## V-type proton ATPase subunit C (RHTO_04163) in Rhodotorula toruloides

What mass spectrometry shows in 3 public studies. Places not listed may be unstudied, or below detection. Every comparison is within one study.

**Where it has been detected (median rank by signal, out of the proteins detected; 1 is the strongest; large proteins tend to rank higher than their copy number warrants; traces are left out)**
• cultured cells; no. 980 of 2800 (3 studies, 970 to 1300)

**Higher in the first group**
• 120 h stationary phase vs 48 h exponential phase, in Rhodotorula toruloides cells grown on xylose in batch bioreactors: 1.6-fold (n=3)
• 168 h late stationary phase vs 48 h exponential phase, in Rhodotorula toruloides cells grown on xylose in batch bioreactors: 1.8-fold (n=3)